# yugI – General stress protein 13, Bacillus subtilis [P80870]

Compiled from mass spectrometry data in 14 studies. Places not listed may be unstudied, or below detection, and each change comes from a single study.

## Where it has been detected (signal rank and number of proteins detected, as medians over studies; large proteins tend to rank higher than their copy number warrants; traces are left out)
- cultured cells | rank 64 of 1600 (7 studies, 9 to 620)
- pellicle biofilm | rank 200 of 2500 (1 study)
- spores and germinating cells | rank 320 of 1500 (1 study)
- spores | rank 550 of 1500 (2 studies, 470 to 630)

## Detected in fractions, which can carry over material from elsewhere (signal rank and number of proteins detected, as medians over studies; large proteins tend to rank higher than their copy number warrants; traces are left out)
- cultured cells, culture medium | rank 46 of 1300 (1 study)
- cultured cells, soluble fraction | rank 160 of 1700 (1 study)
- cultured cells, cytosol | rank 150 of 930 (2 studies, 120 to 180)

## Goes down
- crude membrane fraction of Bacillus subtilis 168 carrying pRAG3::isaA grown in LB medium; subtilin-induced IsaA production (2 h) vs non-induced: quantified only in non-induced (n=3)
- Bacillus subtilis PY79 wild-type cells; 3% ethanol (60 min) vs untreated: 1.9x (n=3)
- Bacillus subtilis PY79 cells with clean deletion of rsbRA-rsbS and all other stressosome components; 3% ethanol (60 min) vs untreated, in stressosome deletion strain: 1.8x (n=3)
- Bacillus subtilis 168 cells grown in LB; transition phase vs late exponential phase, wild type: 2.5x (n=4)
- pellicle biofilm of Bacillus subtilis NCIB 3610; 20 h vs 8 h of biofilm growth: 2.3x (n=3)
- pellicle biofilm of Bacillus subtilis NCIB 3610; 32 h vs 8 h of biofilm growth: 2.8x (n=3)